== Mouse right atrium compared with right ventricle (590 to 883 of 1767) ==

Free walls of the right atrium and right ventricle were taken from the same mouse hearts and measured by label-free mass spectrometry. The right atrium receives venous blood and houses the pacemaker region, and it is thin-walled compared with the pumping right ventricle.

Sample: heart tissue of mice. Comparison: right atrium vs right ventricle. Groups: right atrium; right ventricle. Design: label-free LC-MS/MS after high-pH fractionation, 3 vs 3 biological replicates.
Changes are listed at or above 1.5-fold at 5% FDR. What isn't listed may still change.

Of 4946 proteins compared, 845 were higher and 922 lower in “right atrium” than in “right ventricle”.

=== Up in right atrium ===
gene,accession,description,fold change,q
Tmod3,Q9JHJ0,Tropomodulin-3,2.4×,0.01
Ikbip,ENSMUSP00000020149,IKBKB interacting protein,2.4×,0.0008
Tmed3,Q78IS1,Transmembrane emp24 domain-containing protein 3,2.4×,0.004
Vat1,Q62465,Synaptic vesicle membrane protein VAT-1 homolog,2.4×,0.0005
Gmppb,Q8BTZ7,Mannose-1-phosphate guanylyltransferase catalytic subunit beta,2.4×,0.004
Naga,Q9QWR8,Alpha-N-acetylgalactosaminidase,2.4×,0.003
Afm,O89020,Afamin,2.4×,0.003
Vim,P20152,Vimentin,2.4×,0.0009
Nipsnap3b,Q9CQE1,Protein NipSnap homolog 3B,2.4×,0.006
Ank1,ENSMUSP00000113571,"ankyrin 1, erythroid",2.4×,0.03
Fn1,P11276,Fibronectin,2.4×,0.007
Angpt1,O08538,Angiopoietin-1,2.4×,0.04
Entpd1,P55772,Ectonucleoside triphosphate diphosphohydrolase 1,2.4×,0.001
Rmdn2,Q8BSE0,Regulator of microtubule dynamics protein 2,2.4×,0.006
Tm9sf3,ENSMUSP00000025989,transmembrane 9 superfamily member 3,2.4×,0.002
Tox4,Q8BU11,TOX high mobility group box family member 4,2.4×,0.02
Snca,O55042,Alpha-synuclein,2.4×,0.02
Stat5b,P42232,Signal transducer and activator of transcription 5B,2.4×,0.001
Ephx1,Q9D379,Epoxide hydrolase 1,2.4×,0.0005
Mlec,Q6ZQI3,Malectin,2.4×,0.001
Ltbp1,Q8CG19,Latent-transforming growth factor beta-binding protein 1,2.4×,0.003
Slc12a4,Q9JIS8,Solute carrier family 12 member 4,2.4×,0.002
C4b,P01029,Complement C4-B,2.4×,0.003
Dpysl3,Q62188,Dihydropyrimidinase-related protein 3,2.4×,0.0005
Vipas39,Q8BGQ1,Spermatogenesis-defective protein 39 homolog,2.4×,0.03
Galnt1,O08912,Polypeptide N-acetylgalactosaminyltransferase 1,2.4×,0.003
Aldh1l2,Q8K009,Mitochondrial 10-formyltetrahydrofolate dehydrogenase,2.4×,0.0003
Jam3,Q9D8B7,Junctional adhesion molecule C,2.4×,0.003
Cfh,ENSMUSP00000107607,complement component factor h,2.4×,0.002
Colec12,ENSMUSP00000043220,collectin sub-family member 12,2.4×,0.04
Lifr,P42703,Leukemia inhibitory factor receptor,2.4×,0.02
Psmb8,P28063,Proteasome subunit beta type-8,2.3×,0.002
Zmpste24,Q80W54,CAAX prenyl protease 1 homolog,2.3×,0.001
Gpx7,Q99LJ6,Glutathione peroxidase 7,2.3×,0.004
Rassf2,Q8BMS9,Ras association domain-containing protein 2,2.3×,0.03
Scfd1,Q8BRF7,Sec1 family domain-containing protein 1,2.3×,0.0006
Snrnp40,Q6PE01,U5 small nuclear ribonucleoprotein 40 kDa protein,2.3×,0.02
BC017158,ENSMUSP00000033044,cDNA sequence BC017158,2.3×,0.02
Snrpd1,P62315,Small nuclear ribonucleoprotein Sm D1,2.3×,0.0006
Tp53bp1,P70399,TP53-binding protein 1,2.3×,0.008
Pawr,Q925B0,PRKC apoptosis WT1 regulator protein,2.3×,0.03
Aspn,Q99MQ4,Asporin,2.3×,0.02
Abr,Q5SSL4,Active breakpoint cluster region-related protein,2.3×,0.008
H2-Q10,P01898,"H-2 class I histocompatibility antigen, Q10 alpha chain",2.3×,0.004
Zbtb20,Q8K0L9,Zinc finger and BTB domain-containing protein 20,2.3×,0.04
Cnp,P16330,"2',3'-cyclic-nucleotide 3'-phosphodiesterase",2.3×,0.002
Serpinf2,Q61247,Alpha-2-antiplasmin,2.3×,0.002
Pgm3,Q9CYR6,Phosphoacetylglucosamine mutase,2.3×,0.0007
Cfp,P11680,Properdin,2.3×,0.03
Bpnt2,Q80V26,"Golgi-resident adenosine 3',5'-bisphosphate 3'-phosphatase",2.3×,0.006
Hacd2,Q9D3B1,Very-long-chain (3R)-3-hydroxyacyl-CoA dehydratase 2,2.3×,0.002
Rtn1,Q8K0T0,Reticulon-1,2.3×,0.01
Prkar2b,P31324,cAMP-dependent protein kinase type II-beta regulatory subunit,2.3×,0.003
Pnp,ENSMUSP00000043926,purine-nucleoside phosphorylase,2.3×,0.002
H4c1,P62806,Histone H4,2.3×,0.04
Tmed9,Q99KF1,Transmembrane emp24 domain-containing protein 9,2.3×,0.001
Apob,E9Q414,Apolipoprotein B-100,2.3×,0.03
Eogt,Q8BYW9,EGF domain-specific O-linked N-acetylglucosamine transferase,2.3×,0.02
Mpp1,P70290,55 kDa erythrocyte membrane protein,2.3×,0.009
Smu1,Q3UKJ7,WD40 repeat-containing protein SMU1,2.3×,0.002
Col6a2,Q02788,Collagen alpha-2(VI) chain,2.3×,0.003
Qsox1,Q8BND5,Sulfhydryl oxidase 1,2.2×,0.002
Serpind1,P49182,Heparin cofactor 2,2.2×,0.004
Akap9,ENSMUSP00000046129,A kinase (PRKA) anchor protein (yotiao) 9,2.2×,0.02
Gsn,P13020,Gelsolin,2.2×,0.0004
Apeh,ENSMUSP00000080058,acylpeptide hydrolase,2.2×,0.008
Commd4,Q9CQ02,COMM domain-containing protein 4,2.2×,0.009
Gorasp2,Q99JX3,Golgi reassembly-stacking protein 2,2.2×,0.0006
Inhca,Q9DBD0,Inhibitor of carbonic anhydrase,2.2×,0.003
Npl,Q9DCJ9,N-acetylneuraminate lyase,2.2×,0.02
Cdh13,Q9WTR5,Cadherin-13,2.2×,0.0002
Selenom,Q8VHC3,Selenoprotein M,2.2×,0.03
Gmppa,Q922H4,Mannose-1-phosphate guanylyltransferase regulatory subunit alpha,2.2×,0.001
Rbpms,Q9WVB0,RNA-binding protein with multiple splicing,2.2×,0.001
Ap2s1,P62743,AP-2 complex subunit sigma,2.2×,0.02
Lyve1,Q8BHC0,Lymphatic vessel endothelial hyaluronic acid receptor 1,2.2×,0.003
Mbl2,P41317,Mannose-binding protein C,2.2×,0.01
Mug1,P28665,Murinoglobulin-1,2.2×,0.003
Igfals,ENSMUSP00000060169,"insulin-like growth factor binding protein, acid labile subunit",2.2×,0.01
Pon2,Q62086,Serum paraoxonase/arylesterase 2,2.2×,0.009
Itgb2,ENSMUSP00000000299,integrin beta 2,2.2×,0.02
Ces1c,P23953,Carboxylesterase 1C,2.2×,0.02
App,P12023,Amyloid-beta precursor protein,2.2×,0.02
Mthfd1l,Q3V3R1,"Monofunctional C1-tetrahydrofolate synthase, mitochondrial",2.2×,0.01
C3,P01027,Complement C3,2.2×,0.002
Tmem35a,Q9D328,Novel acetylcholine receptor chaperone,2.2×,0.01
Rab3a,P63011,Ras-related protein Rab-3A,2.2×,0.02
Lyn,P25911,Tyrosine-protein kinase Lyn,2.2×,0.01
Scn7a,B1AYL1,Sodium channel protein type 7 subunit alpha,2.2×,0.005
Dera,Q91YP3,Deoxyribose-phosphate aldolase,2.2×,0.05
Cryl1,Q99KP3,Lambda-crystallin homolog,2.2×,0.001
Golim4,Q8BXA1,Golgi integral membrane protein 4,2.2×,0.002
Htra1,Q9R118,Serine protease HTRA1,2.2×,0.04
Ube2i,ENSMUSP00000134169,ubiquitin-conjugating enzyme E2I,2.2×,0.02
Aldh1a1,P24549,Aldehyde dehydrogenase 1A1,2.2×,0.0003
Son,Q9QX47,Protein SON,2.2×,0.008
Il1rap,Q61730,Interleukin-1 receptor accessory protein,2.2×,0.02
Cnot10,Q8BH15,CCR4-NOT transcription complex subunit 10,2.2×,0.01
Kank1,E9Q238,KN motif and ankyrin repeat domains 1,2.2×,0.002
Snap91,ENSMUSP00000096096,synaptosomal-associated protein 91,2.1×,0.007
Tax1bp3,Q9DBG9,Tax1-binding protein 3,2.1×,0.04
Dcaf7,P61963,DDB1- and CUL4-associated factor 7,2.1×,0.006
Myh14,Q6URW6,Myosin-14,2.1×,0.03
Syn2,Q64332,Synapsin-2,2.1×,0.002
Pdia5,Q921X9,Protein disulfide-isomerase A5,2.1×,0.001
Dpp7,Q9ET22,Dipeptidyl peptidase 2,2.1×,0.02
Os9,Q8K2C7,Protein OS-9,2.1×,0.01
Ahnak2,ENSMUSP00000114522,AHNAK nucleoprotein 2,2.1×,0.006
F12,Q80YC5,Coagulation factor XII,2.1×,0.003
Dpysl2,O08553,Dihydropyrimidinase-related protein 2,2.1×,0.0003
Fgg,Q8VCM7,Fibrinogen gamma chain,2.1×,0.02
Itih4,ENSMUSP00000006703,"inter alpha-trypsin inhibitor, heavy chain 4",2.1×,0.008
Rpl3,P27659,Large ribosomal subunit protein uL3,2.1×,0.0002
Cog4,Q8R1U1,Conserved oligomeric Golgi complex subunit 4,2.1×,0.004
Sel1l,Q9Z2G6,Protein sel-1 homolog 1,2.1×,0.007
Sec13,Q9D1M0,Protein SEC13 homolog,2.1×,0.002
Add1,Q9QYC0,Alpha-adducin,2.1×,0.0003
Calu,O35887,Calumenin,2.1×,0.0005
F13b,Q07968,Coagulation factor XIII B chain,2.1×,0.001
Septin6,Q9R1T4,Septin-6,2.1×,0.01
Septin5,Q9Z2Q6,Septin-5,2.1×,0.02
Snrpe,P62305,Small nuclear ribonucleoprotein E,2.1×,0.003
Ggh,Q9Z0L8,Gamma-glutamyl hydrolase,2.1×,0.02
Sec23ip,ENSMUSP00000035610,Sec23 interacting protein,2.1×,0.0007
Lmod2,Q3UHZ5,Leiomodin-2,2.1×,0.006
Ambp,Q07456,Protein AMBP,2.1×,0.003
Sntb2,ENSMUSP00000037324,"syntrophin, basic 2",2.1×,0.004
Rbmxl1,Q91VM5,"RNA binding motif protein, X-linked-like-1",2.1×,0.002
H1fx,ENSMUSP00000060761,"H1 histone family, member X",2.1×,0.006
Egfr,Q01279,Epidermal growth factor receptor,2.1×,0.008
G6pdx,Q00612,Glucose-6-phosphate 1-dehydrogenase X,2.1×,0.002
Pros1,Q08761,Vitamin K-dependent protein S,2.1×,0.02
Ca1,P13634,Carbonic anhydrase 1,2.1×,0.02
Stx6,Q9JKK1,Syntaxin-6,2.1×,0.003
Htt,ENSMUSP00000078945,huntingtin,2.1×,0.02
Nras,ENSMUSP00000029445,neuroblastoma ras oncogene,2.1×,0.05
Masp2,Q91WP0,Mannan-binding lectin serine protease 2,2.1×,0.03
Copb1,Q9JIF7,Coatomer subunit beta,2.1×,0.0007
Inmt,P40936,Indolethylamine N-methyltransferase,2.1×,0.02
Mrvi1,ENSMUSP00000114578,MRV integration site 1,2.1×,0.04
Hrg,ENSMUSP00000023590,histidine-rich glycoprotein,2.1×,0.002
Mettl7a1,ENSMUSP00000065271,methyltransferase like 7A1,2.1×,0.04
Cyb5r3,Q9DCN2,NADH-cytochrome b5 reductase 3,2.1×,0.0002
Vcan,ENSMUSP00000105173,versican,2.1×,0.007
Abhd16a,Q9Z1Q2,Phosphatidylserine lipase ABHD16A,2.1×,0.003
Gna13,P27601,Guanine nucleotide-binding protein subunit alpha-13,2.1×,0.005
Gda,Q9R111,Guanine deaminase,2.1×,0.02

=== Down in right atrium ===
symbol,accession,protein,fold change,q
Fbxo40,P62932,F-box only protein 40,2.7×,0.0006
Cmc1,Q9CPZ8,COX assembly mitochondrial protein homolog,2.7×,0.0008
Bnip3,O55003,BCL2/adenovirus E1B 19 kDa protein-interacting protein 3,2.7×,0.01
Mrpl15,Q9CPR5,Large ribosomal subunit protein uL15m,2.7×,0.001
Coq8a,Q60936,"Atypical kinase COQ8A, mitochondrial",2.7×,5e-05
Ndufa4,ENSMUSP00000031637,"NADH dehydrogenase (ubiquinone) 1 alpha subcomplex, 4",2.7×,0.0007
Tubb2a,Q7TMM9,Tubulin beta-2A chain,2.7×,0.03
Fabp3,P11404,"Fatty acid-binding protein, heart",2.7×,0.0001
Mccc2,Q3ULD5,"Methylcrotonoyl-CoA carboxylase beta chain, mitochondrial",2.7×,4e-05
Dnajc28,Q8VCE1,DnaJ homolog subfamily C member 28,2.7×,0.0007
Jph2,Q9ET78,Junctophilin-2,2.7×,4e-05
Timm10b,Q9WV96,Mitochondrial import inner membrane translocase subunit Tim10 B,2.7×,0.002
Fxn,O35943,"Frataxin, mitochondrial",2.6×,0.007
Atpaf2,Q91YY4,ATP synthase mitochondrial F1 complex assembly factor 2,2.6×,0.001
Phb1,P67778,Prohibitin 1,2.6×,0.0001
Apool,Q78IK4,MICOS complex subunit Mic27,2.6×,0.0003
Hibch,Q8QZS1,"3-hydroxyisobutyryl-CoA hydrolase, mitochondrial",2.6×,8e-05
Fabp4,P04117,"Fatty acid-binding protein, adipocyte",2.6×,0.001
Pcdh1,ENSMUSP00000055199,protocadherin 1,2.6×,0.006
Ndufs1,Q91VD9,"NADH-ubiquinone oxidoreductase 75 kDa subunit, mitochondrial",2.6×,3e-05
Me3,Q8BMF3,"NADP-dependent malic enzyme, mitochondrial",2.6×,0.0001
Slc12a2,ENSMUSP00000111023,"solute carrier family 12, member 2",2.6×,0.006
Uqcrfs1,Q9CR68,"Cytochrome b-c1 complex subunit Rieske, mitochondrial",2.6×,3e-05
Mrm1,Q99J25,"rRNA methyltransferase 1, mitochondrial",2.6×,0.005
Nudt5,Q9JKX6,ADP-sugar pyrophosphatase,2.6×,0.005
Cyp4b1,Q64462,Cytochrome P450 4B1,2.6×,0.003
Rpl31,P62900,Large ribosomal subunit protein eL31,2.6×,0.0006
Cox7a2l,ENSMUSP00000131584,cytochrome c oxidase subunit VIIa polypeptide 2-like,2.6×,0.003
Acat1,Q8QZT1,"Acetyl-CoA acetyltransferase, mitochondrial",2.6×,4e-05
Atp5f1a,Q03265,"ATP synthase F(1) complex subunit alpha, mitochondrial",2.6×,0.0001
Cox4i1,P19783,"Cytochrome c oxidase subunit 4 isoform 1, mitochondrial",2.6×,0.0006
Gatd3,Q9D172,"Glutamine amidotransferase-like class 1 domain-containing protein 3, mitochondrial",2.6×,0.0001
Rasgrf2,ENSMUSP00000096930,RAS protein-specific guanine nucleotide-releasing factor 2,2.6×,0.02
Tagln,P37804,Transgelin,2.6×,0.0008
Perm1,Q149B8,PGC-1 and ERR-induced regulator in muscle protein 1,2.6×,0.0003
Uqcc2,Q9CQY6,Ubiquinol-cytochrome c reductase complex assembly factor 2,2.6×,0.0002
Apoo,Q9DCZ4,MICOS complex subunit Mic26,2.6×,0.0002
Sdha,Q8K2B3,"Succinate dehydrogenase [ubiquinone] flavoprotein subunit, mitochondrial",2.6×,3e-05
Ptges2,Q8BWM0,Prostaglandin E synthase 2,2.6×,5e-05
Tars3,Q8BLY2,"Threonine--tRNA ligase 2, cytoplasmic",2.6×,0.0002
Etfa,Q99LC5,"Electron transfer flavoprotein subunit alpha, mitochondrial",2.6×,7e-05
Ecsit,ENSMUSP00000137424,ECSIT homolog (Drosophila),2.6×,0.0002
Cox5a,P12787,"Cytochrome c oxidase subunit 5A, mitochondrial",2.6×,0.0001
Parl,Q5XJY4,"Presenilin-associated rhomboid-like protein, mitochondrial",2.5×,0.02
Idh3b,ENSMUSP00000028892,isocitrate dehydrogenase 3 (NAD+) beta,2.5×,4e-05
Ndufs4,ENSMUSP00000022286,NADH dehydrogenase (ubiquinone) Fe-S protein 4,2.5×,0.0005
Ndufa3,Q9CQ91,NADH dehydrogenase [ubiquinone] 1 alpha subcomplex subunit 3,2.5×,0.004
Aldh5a1,Q8BWF0,"Succinate-semialdehyde dehydrogenase, mitochondrial",2.5×,7e-05
Opa3,Q505D7,Optic atrophy 3 protein homolog,2.5×,0.03
Immt,Q8CAQ8,MICOS complex subunit Mic60,2.5×,8e-05
Uchl3/Uchl4,Q9JKB1,Ubiquitin carboxyl-terminal hydrolase isozyme L3,2.5×,8e-05
Tufm,Q8BFR5,"Elongation factor Tu, mitochondrial",2.5×,4e-05
Gnpat,P98192,Dihydroxyacetone phosphate acyltransferase,2.5×,0.002
Uqcrq,Q9CQ69,Cytochrome b-c1 complex subunit 8,2.5×,0.0009
Gpd1l,Q3ULJ0,Glycerol-3-phosphate dehydrogenase 1-like protein,2.5×,0.0002
Mrpl53,Q9D1H8,Large ribosomal subunit protein mL53,2.5×,0.001
Akr7a2,Q8CG76,Aflatoxin B1 aldehyde reductase member 2,2.5×,0.001
Tcaim,ENSMUSP00000049759,"T cell activation inhibitor, mitochondrial",2.5×,0.01
Abcd3,P55096,ATP-binding cassette sub-family D member 3,2.5×,0.003
Lipt1,Q8VCM4,"Lipoyl amidotransferase LIPT1, mitochondrial",2.5×,0.004
Mtrf1l,Q8BJU9,"Peptide chain release factor 1-like, mitochondrial",2.5×,0.003
Isoc2a,P85094,Isochorismatase domain-containing protein 2A,2.5×,0.004
Ndufc2,Q9CQ54,NADH dehydrogenase [ubiquinone] 1 subunit C2,2.5×,0.001
Nudt13,Q8JZU0,"NAD(P)H pyrophosphatase NUDT13, mitochondrial",2.5×,0.01
Abhd11,Q8K4F5,sn-1-specific diacylglycerol lipase ABHD11,2.5×,0.001
Hsd17b8,P50171,(3R)-3-hydroxyacyl-CoA dehydrogenase,2.5×,0.0001
Iscu,Q9D7P6,Iron-sulfur cluster assembly enzyme ISCU,2.5×,0.0004
Ethe1,Q9DCM0,"Persulfide dioxygenase ETHE1, mitochondrial",2.5×,0.0004
Alkbh7,Q9D6Z0,"Alpha-ketoglutarate-dependent dioxygenase alkB homolog 7, mitochondrial",2.4×,0.008
Clpb,Q60649,Mitochondrial disaggregase,2.4×,0.0008
Hspe1,Q64433,"10 kDa heat shock protein, mitochondrial",2.4×,0.0005
Lipt2,Q9D009,"Octanoyl-[acyl-carrier-protein]:protein N-octanoyltransferase LIPT2, mitochondrial",2.4×,0.002
Mccc1,Q99MR8,"Methylcrotonoyl-CoA carboxylase subunit alpha, mitochondrial",2.4×,5e-05
ENSMUSG00000019797,ENSMUSP00000019932,RIKEN cDNA 1700021F05 gene,2.4×,0.001
Ak3,Q9WTP7,"GTP:AMP phosphotransferase AK3, mitochondrial",2.4×,0.0002
Gfm2,Q8R2Q4,"Ribosome-releasing factor 2, mitochondrial",2.4×,0.0002
Acadl,ENSMUSP00000027153,"acyl-Coenzyme A dehydrogenase, long-chain",2.4×,6e-05
Mrpl46,Q9EQI8,Large ribosomal subunit protein mL46,2.4×,0.002
Prkar2a,ENSMUSP00000035220,"protein kinase, cAMP dependent regulatory, type II alpha",2.4×,0.0003
Abcb7,Q61102,"Iron-sulfur clusters transporter ABCB7, mitochondrial",2.4×,0.0006
Stx3,Q64704,Syntaxin-3,2.4×,0.003
Nipsnap2,ENSMUSP00000083211,glioblastoma amplified sequence,2.4×,7e-05
Cyc1,Q9D0M3,"Cytochrome c1, heme protein, mitochondrial",2.4×,6e-05
Stau2,Q8CJ67,Double-stranded RNA-binding protein Staufen homolog 2,2.4×,0.006
Mrpl17,Q9D8P4,Large ribosomal subunit protein bL17m,2.4×,0.0006
Lrpprc,Q6PB66,"Leucine-rich PPR motif-containing protein, mitochondrial",2.4×,8e-05
Ndufa1,O35683,NADH dehydrogenase [ubiquinone] 1 alpha subcomplex subunit 1,2.4×,0.001
Timm44,O35857,Mitochondrial import inner membrane translocase subunit TIM44,2.4×,0.0001
Eno3,P21550,Beta-enolase,2.4×,0.0001
Ckm,ENSMUSP00000003643,"creatine kinase, muscle",2.4×,8e-05
Mrps30,Q9D0G0,Large ribosomal subunit protein mL65,2.4×,0.0002
Casq2,O09161,Calsequestrin-2,2.4×,0.0001
Idh3g,P70404,"Isocitrate dehydrogenase [NAD] subunit gamma 1, mitochondrial",2.4×,4e-05
Echdc2,Q3TLP5,"Enoyl-CoA hydratase domain-containing protein 2, mitochondrial",2.3×,0.0008
Pgm1,Q9D0F9,Phosphoglucomutase-1,2.3×,0.0001
Sccpdh,Q8R127,Saccharopine dehydrogenase-like oxidoreductase,2.3×,0.0002
Slc12a7,Q9WVL3,Solute carrier family 12 member 7,2.3×,0.0004
Memo1,ENSMUSP00000077553,mediator of cell motility 1,2.3×,0.001
Ndufa5,Q9CPP6,NADH dehydrogenase [ubiquinone] 1 alpha subcomplex subunit 5,2.3×,0.0009
Afg3l2,Q8JZQ2,Mitochondrial inner membrane m-AAA protease component AFG3L2,2.3×,6e-05
Nampt,Q99KQ4,Nicotinamide phosphoribosyltransferase,2.3×,7e-05
Ndufb4,Q9CQC7,NADH dehydrogenase [ubiquinone] 1 beta subcomplex subunit 4,2.3×,0.0008
Sdhd,Q9CXV1,"Succinate dehydrogenase [ubiquinone] cytochrome b small subunit, mitochondrial",2.3×,0.05
Uqcr10,Q8R1I1,Cytochrome b-c1 complex subunit 9,2.3×,0.0007
Dmac2l,Q9CRA7,"ATP synthase subunit s, mitochondrial",2.3×,0.0003
Ldhd,Q7TNG8,"Probable D-lactate dehydrogenase, mitochondrial",2.3×,0.0008
Echdc3,Q9D7J9,"Enoyl-CoA hydratase domain-containing protein 3, mitochondrial",2.3×,0.0003
Them4,Q3UUI3,Acyl-coenzyme A thioesterase THEM4,2.3×,0.002
Tefm,Q5SSK3,"Transcription elongation factor, mitochondrial",2.3×,0.004
Vdac1,Q60932,Non-selective voltage-gated ion channel VDAC1,2.3×,0.0003
Ccdc51,Q3URS9,Mitochondrial potassium channel,2.3×,0.0005
Clpx,Q9JHS4,"ATP-dependent clpX-like chaperone, mitochondrial",2.3×,0.0003
Ccdc124,Q9D8X2,Coiled-coil domain-containing protein 124,2.3×,0.002
Pdhx,Q8BKZ9,"Pyruvate dehydrogenase protein X component, mitochondrial",2.3×,0.0001
Sdhb,Q9CQA3,"Succinate dehydrogenase [ubiquinone] iron-sulfur subunit, mitochondrial",2.3×,0.0001
Idh2,P54071,"Isocitrate dehydrogenase [NADP], mitochondrial",2.3×,0.0001
Ndufaf4,Q9D1H6,NADH dehydrogenase [ubiquinone] 1 alpha subcomplex assembly factor 4,2.3×,0.0003
Spg7,Q3ULF4,Mitochondrial inner membrane m-AAA protease component paraplegin,2.3×,0.0005
Pex11b,Q9Z210,Peroxisomal membrane protein 11B,2.3×,0.003
Adck1,Q9D0L4,AarF domain-containing protein kinase 1,2.3×,0.0005
Atp5po,Q9DB20,"ATP synthase peripheral stalk subunit OSCP, mitochondrial",2.3×,0.0006
Fam234a,Q8C0Z1,Protein FAM234A,2.3×,0.003
Mrpl58,Q8R035,Large ribosomal subunit protein mL62,2.3×,0.002
Dnlz,Q9D113,DNL-type zinc finger protein,2.3×,0.02
Clpp,O88696,"ATP-dependent Clp protease proteolytic subunit, mitochondrial",2.3×,0.001
Aco2,Q99KI0,"Aconitate hydratase, mitochondrial",2.3×,4e-05
Sirt3,Q8R104,NAD-dependent protein deacetylase sirtuin-3,2.3×,0.02
Hax1,O35387,HCLS1-associated protein X-1,2.3×,0.02
Atp5f1e,P56382,"ATP synthase F(1) complex subunit epsilon, mitochondrial",2.3×,0.04
Ndufs2,Q91WD5,"NADH dehydrogenase [ubiquinone] iron-sulfur protein 2, mitochondrial",2.3×,0.0001
Pacsin2,Q9WVE8,Protein kinase C and casein kinase substrate in neurons protein 2,2.3×,0.0003
Fam162a,Q9D6U8,Protein FAM162A,2.3×,0.0002
Msra,Q9D6Y7,Mitochondrial peptide methionine sulfoxide reductase,2.3×,0.0004
Trdn,E9Q9K5,Triadin,2.3×,0.004
Gstz1,Q9WVL0,Maleylacetoacetate isomerase,2.2×,0.002
Hspa9,P38647,"Stress-70 protein, mitochondrial",2.2×,6e-05
Slc25a5,P51881,ADP/ATP translocase 2,2.2×,0.0004
Eef1a2,P62631,Elongation factor 1-alpha 2,2.2×,8e-05
Timm21,Q8CCM6,Mitochondrial import inner membrane translocase subunit Tim21,2.2×,0.001
Rpl36a,P83882,Large ribosomal subunit protein eL42,2.2×,0.04
Slc25a4,P48962,ADP/ATP translocase 1,2.2×,0.0002
Mrpl55,Q9CZ83,Large ribosomal subunit protein mL55,2.2×,0.002
Cluh,ENSMUSP00000090593,clustered mitochondria (cluA/CLU1) homolog,2.2×,0.0003
Dysf,Q9ESD7,Dysferlin,2.2×,8e-05
Got2,P05202,"Aspartate aminotransferase, mitochondrial",2.2×,0.0003
Hmgb2,P30681,High mobility group protein B2,2.2×,0.002
Egln1,Q91YE3,Egl nine homolog 1,2.2×,0.002